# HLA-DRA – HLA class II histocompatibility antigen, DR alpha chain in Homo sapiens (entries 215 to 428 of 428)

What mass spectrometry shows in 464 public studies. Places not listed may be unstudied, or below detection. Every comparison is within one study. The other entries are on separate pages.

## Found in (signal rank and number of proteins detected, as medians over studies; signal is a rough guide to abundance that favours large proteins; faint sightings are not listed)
induced regulatory T cells	rank 1900 of 3500 (1 study)
colon goblet cells	rank 2800 of 6800 (1 study)
cerebral cortex	rank 2500 of 5500 (3 studies, 2100 to 4000)
dermal fibroblasts	rank 2900 of 6700 (2 studies, 2800 to 2900)
colorectal adenoma	rank 2600 of 5200 (2 studies, 1600 to 3500)
bronchial epithelial cells	rank 2200 of 3700 (1 study)
glioblastoma tumor	rank 2000 of 3100 (1 study)
occipital artery	rank 2300 of 4200 (1 study)
MV4-11 cells	rank 2700 of 5500 (4 studies, 150 to 4100)
prostate	rank 2500 of 4700 (2 studies, 1600 to 3400)
brainstem	rank 2300 of 4000 (1 study)
KYSE-270 cells	rank 3400 of 8300 (1 study)
Capan-2 cells	rank 2300 of 3700 (2 studies, 1500 to 3100)
Mono-Mac-6 cells	rank 2900 of 6000 (1 study)
bone marrow mesenchymal stem cells	rank 2400 of 4000 (1 study)
medulloblastoma tumor	rank 3600 of 8300 (1 study)
liver sinusoidal endothelial cells	rank 3200 of 6800 (1 study)
sperm	rank 3100 of 6300 (2 studies, 2400 to 3800)
osteoblasts	rank 3300 of 7100 (1 study)
exocrine pancreas	rank 3300 of 6700 (1 study)
brain	rank 3100 of 5100 (1 study)
hepatocytes	rank 2900 of 4500 (1 study)
SU.86.86 cells	rank 3900 of 7900 (1 study)
hippocampus	rank 3300 of 5300 (1 study)
CA1 region of hippocampus	rank 3300 of 5300 (1 study)
U937 cells	rank 3000 of 4400 (1 study)
kidney tubules	rank 3300 of 5000 (1 study)
THP-1 macrophages	rank 3400 of 5200 (2 studies, 3300 to 3400)
EBC-1 cells	rank 4000 of 7100 (1 study)
KBM-7 cells	rank 4500 of 7500 (1 study)
testis	rank 4000 of 5700 (1 study)
white matter	rank 4400 of 6900 (1 study)
gastric cancer cell lines	rank 4700 of 7500 (1 study)
pericytes (Homo sapiens with Severe acute respiratory syndrome coronavirus 2)	rank 4400 of 6500 (1 study)

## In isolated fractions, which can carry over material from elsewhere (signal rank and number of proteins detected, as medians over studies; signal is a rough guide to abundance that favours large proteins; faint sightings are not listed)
EBV B lymphoblastoid cells, cell surface	rank 3 of 2700 (1 study)
REH cells, cell surface	rank 6 of 2300 (1 study)
TOM-1 cells, cell surface	rank 7 of 2300 (1 study)
BJAB cells, cell surface	rank 5 of 940 (1 study)
SUP-B15 cells, cell surface	rank 11 of 2300 (1 study)
lung, extracellular vesicles	rank 10 of 1800 (1 study)
ARH-77 cells, cell surface	rank 13 of 2500 (1 study)
AMO-1 cells, cell surface	rank 15 of 2600 (3 studies, 11 to 53)
P493-6 cells, membranes	rank 16 of 2700 (1 study)
MM.1S cells, cell surface	rank 25 of 2900 (1 study)
B-ALL cell lines, cell surface	rank 13 of 750 (1 study)
BV-173 cells, cell surface	rank 29 of 2500 (1 study)
monocyte-derived macrophages, cell surface	rank 28 of 890 (1 study)
glomerulus, cellular fraction	rank 46 of 2300 (1 study)
KOPN-8 cells, cell surface	rank 46 of 2100 (1 study)
myeloma cell lines, cell surface	rank 38 of 850 (1 study)
CD8+ T cells, extracellular vesicles	rank 32 of 580 (1 study)
C91/PL cells, virions (Homo sapiens with Human T-lymphotropic virus 1)	rank 65 of 2100 (1 study)
musculoskeletal amyloidoma, Congo red-positive regions	rank 23 of 260 (1 study)
CD4+ T cells, extracellular vesicles	rank 46 of 1000 (1 study)
RS4;11 cells, cell surface	rank 75 of 2600 (1 study)
regulatory T cells, extracellular vesicles	rank 45 of 840 (1 study)
stromal vascular fraction, extracellular vesicles	rank 36 of 390 (1 study)
SEM cells, cell surface	rank 100 of 2400 (1 study)
BEL-1 cells, cell surface	rank 100 of 2300 (1 study)
activated naive B cells, organelles	rank 51 of 470 (1 study)
lung, soluble fraction	rank 120 of 2300 (1 study)
kidney tubulointerstitium, cellular fraction	rank 110 of 2000 (1 study)
SK-MEL-147 cells, extracellular vesicles	rank 59 of 500 (1 study)
ascites, extracellular vesicles	rank 110 of 1500 (1 study)
RPMI 8226 cells, cell surface	rank 180 of 2900 (2 studies, 51 to 300)
natural killer cells, extracellular vesicles	rank 90 of 700 (1 study)
primary NK cells, extracellular vesicles	rank 150 of 1700 (1 study)
lung, insoluble fraction	rank 140 of 1400 (1 study)
B cells, cell surface (Homo sapiens with Human gammaherpesvirus 4)	rank 77 of 410 (1 study)
monocyte-derived macrophages, culture medium	rank 120 of 930 (1 study)
carotid atherosclerotic plaque, extracellular vesicles	rank 130 of 980 (2 studies, 110 to 150)
appendix, lysosome-enriched fraction	rank 190 of 2100 (1 study)
monocytes, cell surface	rank 96 of 500 (1 study)
metastatic melanoma tissue, extracellular vesicles	rank 400 of 6000 (1 study)
B cells, cell surface	rank 100 of 380 (1 study)
endometrial tumor, extracellular vesicles	rank 170 of 900 (1 study)
aortic valve, extracellular vesicles	rank 170 of 900 (1 study)
MDA-MB-231 cells, extracellular vesicles	rank 210 of 1200 (3 studies, 110 to 230)
L363 cells, cell surface	rank 350 of 3000 (1 study)
CD14+ monocytes, cell surface	rank 140 of 500 (1 study)
MT-2 cells, extracellular vesicles (Homo sapiens with human T-lymphotropic virus 1)	rank 160 of 570 (1 study)
skin, amyloid fibril extract	rank 340 of 1900 (1 study)
MOLM-14 cells, extracellular vesicles	rank 440 of 2800 (1 study)
RL95-2 cells, extracellular vesicles	rank 350 of 1400 (1 study)
circulating angiogenic cells, culture medium	rank 330 of 1100 (1 study)
iPSC-derived astrocytes, extracellular vesicles	rank 660 of 3600 (1 study)
hippocampus, RIPA buffer extract	rank 710 of 4200 (1 study)
pancreatic cancer cell lines, cell surface	rank 660 of 3600 (1 study)
bronchoalveolar lavage fluid, depleted of abundant proteins	rank 490 of 1700 (1 study)
plasma cells, cell surface	rank 750 of 3500 (1 study)
breast adipose tissue, extracellular vesicles	rank 620 of 2300 (1 study)
white matter, extracellular vesicles	rank 820 of 3500 (1 study)
liver, microsomes	rank 900 of 3800 (1 study)

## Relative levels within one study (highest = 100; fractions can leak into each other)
haematopoietic and lymphoid cancer cell lines 100, skin cancer cell lines 23, upper aerodigestive tract cancer cell lines 11, breast cancer cell lines 10, down to pleura cancer cell lines 4
HCC70 cells 100, HCC1187 cells 36, HCC1954 cells 29, HCC1937 cells 28, down to SK-BR-3 cells 12
MDA-MB-231 cells 100, HCC1937 cells 27, HCC1599 cells 25, BT-549 cells 20, down to HCC2157 cells 17
Kupffer cells 100, hepatic stellate cells 1, liver sinusoidal endothelial cells 1
EBV B lymphoblastoid cells cell surface 100, REH cells cell surface 87, TOM-1 cells cell surface 62, SUP-B15 cells cell surface 42, down to BEL-1 cells cell surface 4
SD-1 cells 100, MM1 cells 43, ME-1 cells 24, EOL-1 cells 21, down to HEL92.1.7 cells 1
A375 cells 100, SK-MEL-3 cells 51, RPMI-7951 cells 28, SH-4 cells 1, down to G-361 cells 1
COG-LL-355h cells 100, COG-LL-356h cells 81, CCRF-SB cells 77, TMD5 cells 56, down to Jurkat cells 5
KYSE-270 cells 100, SU.86.86 cells 71
lung alveoli 100, mature scar 52, fibroblastic foci 17
stromal vascular fraction 100, white adipose tissue 34, adipocytes 3
SK-MEL-147 cells 100
SW1990 cells 100, Panc 10.05 cells 3
astrocytes 100
astrocytes membranes 100, GIN28 cells membranes 14
gastric tumor tissue immune cells 100, gastric tumor tissue 43, gastric tumor stroma 25
fractions of MDA-MB-231 cells: motile vesicles 100, small extracellular vesicles 39, blebbisomes 25, large extracellular vesicles 14

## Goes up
TYW2 knockout vs wild type — human A375 melanoma cells — 4.2-fold (n=6)
CR-1-31-B (10 nM, 36 h) vs DMSO — human A375 melanoma cells — 1.8-fold (n=4)
BRAF-inhibitor-resistant A375R vs parental A375, both DMSO-treated — BRAF-inhibitor-resistant human A375R melanoma cells selected with PLX4032 vs human A375 melanoma cells — 1.7-fold (n=4)
term vs second trimester gestation — extracellular vesicles isolated from human amniotic fluid — 21-fold (n=6)
SARS-CoV-2 infection vs mock — primary human brain astrocytes cultured from healthy cortical tissue — 2.9-fold (n=3)
HIV-1 and SARS-CoV-2 co-infection vs mock — primary human brain astrocytes cultured from healthy cortical tissue — 3.9-fold (n=3)
interferon gamma vs untreated — human blood outgrowth endothelial cells grown in culture — quantified only in BOEC IFNγ (n=3)
interferon gamma vs untreated — cultured human brain endothelial cells — quantified only in Brain IFNγ (n=3)
ancestral SARS-CoV-2 (7 days) vs UV-inactivated ancestral virus — human Calu-3 lung adenocarcinoma cells — 2.3-fold (n=3)
ancestral SARS-CoV-2 (7 days) vs not infected — human Calu-3 lung adenocarcinoma cells — 2.6-fold (n=3)
alpha variant SARS-CoV-2 (7 days) vs not infected — human Calu-3 lung adenocarcinoma cells — 2.5-fold (n=3)
interferon gamma vs untreated — cultured human cardiac endothelial cells — quantified only in Cardiac IFNγ (n=3)
iTreg vs Th0 polarization, both at 5 days — human CD4+ T cells isolated from blood and cultured in vitro — 1.7-fold (n=3)
TWS119 (7 µmol/L) vs DMSO — chronically stimulated human primary CD8+ T cells expanded in culture — 1.9-fold (n=3)
12 h after BCR stimulation vs before stimulation — primary chronic lymphocytic leukemia B cells from peripheral blood of patients, cultured ex vivo — 1.8-fold (n=6)
24 h after BCR stimulation vs before stimulation — primary chronic lymphocytic leukemia B cells from peripheral blood of patients, cultured ex vivo — 2.2-fold (n=6)
48 h after BCR stimulation vs before stimulation — primary chronic lymphocytic leukemia B cells from peripheral blood of patients, cultured ex vivo — 1.5-fold (n=6)
96 h after BCR stimulation vs before stimulation — primary chronic lymphocytic leukemia B cells from peripheral blood of patients, cultured ex vivo — 2.9-fold (n=6)
inflamed Crohn's disease vs non-IBD control — colon mucosa from surgical resections of humans — 2-fold (n=8)
interferon gamma (600 ng/ml, 48 h) vs DMSO vehicle control — colorectal cancer patient-derived organoid cells expanded in culture — 46-fold (n=3)
toxic epidermal necrolysis vs healthy skin — pan-cytokeratin-positive keratinocytes laser-microdissected from FFPE skin biopsies of people — 4-fold (n=5)
Barrett's esophagus vs normal esophagus — esophageal biopsies from humans — 3.1-fold (n=5)
Alzheimer's disease (Braak 4-6) vs non-demented controls (Braak 0-3) — frontal cortex tissue homogenates from human donors — 2.1-fold (n=30)
14 days on 3D PDMS scaffolds vs day 0 — CD34-positive hematopoietic stem cells from mobilized peripheral blood of healthy donors, expanded in vitro — 1.6-fold (n=4)
interferon gamma vs untreated — cultured human umbilical vein endothelial cells — quantified only in HUVEC IFNγ (n=3)
aneurysm tissue without thrombus vs control aorta — infrarenal abdominal aorta tissue from human adults — 3.7-fold (n=5)
IFNγ plus LPS (48 h) vs untreated — macrophages differentiated from human induced pluripotent stem cells — quantified only in M1 IFNγ+LPS (n=3)
IFNγ plus LPS vs IL-4 (48 h) — macrophages differentiated from human induced pluripotent stem cells — quantified only in M1 IFNγ+LPS (n=3)
erdafitinib-resistant vs parental — human JMSU1 bladder cancer cells — 8.8-fold (n=3)
triciribine (24 h) vs DMSO (24 h) — human KASUMI-2 acute lymphoblastic leukemia cells — 1.4-fold (n=4)
polyomavirus BK nephropathy vs stable graft function control — formalin-fixed paraffin-embedded kidney transplant biopsies from patients — 6.3-fold (n=5, technical repeats)
interferon gamma vs untreated — cultured human kidney endothelial cells — quantified only in Kidney IFNγ (n=3)
severe alcohol-related hepatitis vs healthy liver — RIPA-soluble protein fraction of human liver tissue — 3-fold (n=11)
severe alcohol-related hepatitis vs alcohol-related cirrhosis — RIPA-soluble protein fraction of human liver tissue — 2.2-fold (n=12)
interferon gamma vs untreated — cultured human liver endothelial cells — quantified only in Liver IFNγ (n=3)
interferon gamma vs untreated — cultured human lung endothelial cells — quantified only in Lung IFNγ (n=3)
M1 macrophages vs monocytes — monocyte-derived myeloid cells from healthy human blood donors vs monocytes from healthy human blood donors — 8.2-fold (n=3)
M2 macrophages vs monocytes — monocyte-derived myeloid cells from healthy human blood donors vs monocytes from healthy human blood donors — 6.9-fold (n=3)
palbociclib (7 days) vs DMSO, in serum-containing medium — human MDA-MB-231 breast cancer cells — 6.1-fold (n=2)
palbociclib (7 days) vs DMSO, serum-free medium for the last 24 h — human MDA-MB-231 breast cancer cells — 6.7-fold (n=3)
palbociclib (7 days) vs DMSO — serum-free culture medium of human MDA-MB-231 breast cancer cells — 2.5-fold (n=3)
formalin-fixed paraffin-embedded vs fresh frozen preservation — WHO grade I meningioma tumour tissue from patients — 2.4-fold (n=8)
IFNα2a vs untreated — cell surface-enriched proteins from primary human pan-monocytes cultured overnight — 1.9-fold (n=2)
IFN-γ (24 h) vs no IFN-γ, both with PTP4A1 siRNA — human NCI-H1944 lung adenocarcinoma cells — 3-fold (n=3)
IFN-γ (48 h) vs no IFN-γ, both with PTP4A1 siRNA — human NCI-H1944 lung adenocarcinoma cells — 6.8-fold (n=3)
pancreatic ductal adenocarcinoma vs normal — formalin-fixed paraffin-embedded pancreas tissue from people — 3.7-fold (n=9)
500 nM brequinar (7 days) vs DMSO — human PaTu-8902 pancreatic cancer cells — 7.2-fold (n=3)
5 uM brequinar (7 days) vs DMSO — human PaTu-8902 pancreatic cancer cells — 12-fold (n=3)
diclofenac (6 h) vs untreated — primary human hepatocytes in culture — 1.6-fold (n=3)
IFNγ priming vs no priming, both infected with EPEC-0 for 2 h — human SNU-C5 colorectal cancer cells — 210-fold (n=2)
IFNγ priming vs no priming, both infected with EPEC-1 for 2 h — human SNU-C5 colorectal cancer cells — 29-fold (n=2)
primary ciliary dyskinesia vs cystic fibrosis before therapy — sputum of adults and adolescents — 4.1-fold (n=29)
primary ciliary dyskinesia vs cystic fibrosis on elexacaftor/tezacaftor/ivacaftor therapy — sputum of adults and adolescents — 2.4-fold (n=29)
semantic dementia vs non-demented controls — laser-microdissected grey matter of temporal cortex from human post-mortem brain — 2.7-fold (n=22)
early-onset Alzheimer's disease vs age-matched cognitively unimpaired younger controls — post-mortem middle temporal lobe grey matter from human donors — 2.1-fold (n=11)
late-onset Alzheimer's disease vs age-matched cognitively unimpaired older controls — post-mortem middle temporal lobe grey matter from human donors — 2.3-fold (n=31)
M1-like polarization (IFN-gamma + LPS) vs M0 macrophages — PMA-differentiated human THP-1 macrophages — 53-fold (n=3)
M2-like polarization (IL-4 + IL-13) vs M0 macrophages — PMA-differentiated human THP-1 macrophages — 4.8-fold (n=3)
fucoidan (50 µg/ml) vs no fucoidan, both M2-like polarized — PMA-differentiated human THP-1 macrophages — 1.6-fold (n=3)

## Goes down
auranofin vs untreated control — human A375 melanoma cells — 1.8-fold (n=3)
BRAF inhibitor-resistant vs sensitive A375 cells — human A375 melanoma cells — 7.5-fold (n=3)
riboflavin-deficient vs 1 µM riboflavin medium, 144 h — human A375 melanoma cells — 1.5-fold (n=5)
adrenocortical tumour vs normal adrenal tissue — adrenal gland tissue from children — 1.5-fold (n=32)
conversion into adipocyte-like cells vs non-converted fibroblasts — normal human dermal fibroblasts cultured in vitro — quantified only in Fibroblasts (n=6)
rosiglitazone vs solvent control — adipocytes differentiated in culture from stromal vascular fraction cells of human subcutaneous adipose tissue — 3-fold (n=7)
gefitinib-resistant HCC827/GR vs parental HCC827 — human HCC827 lung adenocarcinoma cells — quantified only in HCC827 parental (n=3)
hepatocellular carcinoma vs intrahepatic cholangiocarcinoma on normal liver — fresh-frozen tumour tissue from patients with liver or bile duct cancers — 2.4-fold (n=6)
idiopathic pulmonary fibrosis vs control — lung tissue biopsies from adult patients — 1.5-fold (n=11)
lung tumor vs normal tumor-adjacent tissue — lung tissue of non-small cell lung cancer patients — 1.7-fold (n=25)
squamous cell carcinoma vs adenocarcinoma — early-stage non-small cell lung cancer tumours — 1.4-fold (n=32)
large cell neuroendocrine carcinoma vs adenocarcinoma — early-stage non-small cell lung cancer tumours — 1.5-fold (n=10)
palbociclib (24 h) vs DMSO — human MM.1S multiple myeloma cells — 2.1-fold (n=2)
dexamethasone plus spironolactone 10 µM vs solvent control — human MM1.S multiple myeloma cells — 1.8-fold (n=4)
100 nM crenolanib vs DMSO control — extracellular vesicles secreted by human MOLM-14 acute myeloid leukemia cells — 1.4-fold (n=3)
M2c (M-CSF, then IL-10) vs M1 (GM-CSF, then LPS and IFN-γ) — primary human monocyte-derived macrophages differentiated in vitro from blood CD14+ monocytes — 3.2-fold (n=4)
CAF-induced MDSC vs immature dendritic cells — monocyte-derived myeloid cells from healthy human blood donors — 5.8-fold (n=3)
synovial sarcoma vs undifferentiated pleomorphic sarcoma — formalin-fixed paraffin-embedded soft tissue sarcoma tumours from patients — 3.6-fold (n=8)
periprosthetic joint infection vs non-infectious arthroplasty failure — sonicate fluid from arthroplasty components removed at revision surgery from people — 3.9-fold (n=24)
chronic vs acute stimulation at day 6 — in vitro stimulated primary human T cells — 2.2-fold (n=3)
PMA-differentiated M0 macrophages vs undifferentiated THP-1 monocytes — PMA-differentiated human THP-1 macrophages vs human THP-1 cells — 1.9-fold (n=3)
fucoidan (50 µg/ml) vs no fucoidan, both M1-like polarized — PMA-differentiated human THP-1 macrophages — 1.7-fold (n=3)

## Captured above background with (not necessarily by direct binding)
CD47 pull-down vs control vector — anti-HA pull-downs from human glioblastoma cells — quantified only in CD47 full length (n=3)
galectin-9 IP vs isotype IgG IP — anti-galectin-9 immunoprecipitates from human monocyte-derived dendritic cells vs anti-IgG isotype control immunoprecipitates from human monocyte-derived dendritic cells — 22-fold (n=3)
MSLN immunoprecipitation in wild-type vs MSLN knockout cells — anti-mesothelin immunoprecipitates from human NOMO-1 acute myeloid leukemia cells — 12-fold (n=5)
surface biotinylation pull-down vs non-biotinylated control — KMT2A-rearranged B-cell precursor acute lymphoblastic leukemia patient-derived xenograft cells isolated from spleens of NSG mice — 15-fold (n=11)
surface-biotinylated capture vs control capture, hypoxia — streptavidin pull-downs from human U87MG glioma cells — quantified only in Surface hypoxia (n=3)
endocytosed biotinylated capture vs control capture, hypoxia — streptavidin pull-downs from human U87MG glioma cells — quantified only in Endocytosed hypoxia (n=3)

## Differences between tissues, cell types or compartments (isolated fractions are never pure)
adipocyte-fraction EVs vs stromal vascular fraction EVs — Homo sapiens extracellular vesicles — 9.3-fold lower (n=11)
primary adipocytes vs stromal vascular fraction — Homo sapiens — 35-fold lower (n=7)
EV-rich SEC fraction vs bulk protein SEC fraction — Homo sapiens ascites — 35-fold higher (n=12)
immune-enriched vs tumor-enriched cellular neighborhood — archival FFPE triple-negative breast cancer tissue, laser-microdissected cellular neighborhoods — 36-fold higher (n=4)
membrane/organelle fraction vs cytosol, resting cells — Homo sapiens CD4+ T cells — 3.9-fold higher (n=3)
CD8+ T cells vs B cells — Homo sapiens — quantified only in B cells (n=4)
isolated cerebral vessels vs bulk cortical tissue — cortical brain tissue of healthy adult humans — 3.6-fold higher (n=4)
extracellular vesicles vs input CSF — Homo sapiens cerebrospinal fluid — 13-fold higher (n=2, technical repeats)
FOXJ1-positive vs FOXJ1-negative epithelium — laser-microdissected epithelial cells from human fallopian tube lesions and high-grade serous carcinoma — 2.3-fold lower (n=25)
fibroblastic focus vs adjacent alveoli — Homo sapiens — 4.7-fold lower (n=6)
tumor cell regions vs cancer-associated fibroblast regions — Homo sapiens — 1.7-fold higher (n=3)
blood vessels vs alveoli — laser-microdissected formalin-fixed paraffin-embedded lung sections from people with idiopathic pulmonary fibrosis — 2.2-fold lower (n=3)
MoVes vs small EVs — extracellular vesicles from human MDA-MB-231 breast cancer cells — 2.5-fold higher (n=3)
monocytes vs CD8+ T cells — Homo sapiens — quantified only in Monocytes (n=4)
islets vs exocrine tissue, non-pregnant — Homo sapiens — 2.6-fold lower (n=6)
RS4;11 B-ALL cells vs EBV B lymphoblastoid cells — Homo sapiens cell surface — 15-fold lower (n=3)
whole adipose tissue vs stromal vascular fraction — Homo sapiens — 2.8-fold lower (n=7)